== Dihydroxyoctadecenoic acid ==

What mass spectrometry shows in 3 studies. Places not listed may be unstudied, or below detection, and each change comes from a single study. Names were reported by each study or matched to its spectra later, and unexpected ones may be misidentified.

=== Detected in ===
  larva (Danio rerio) — 1 study
  fibroblasts (Homo sapiens) — 1 study
  skeletal muscle (Mus musculus) — 1 study
  soft tissue sarcoma (Mus musculus) — 1 study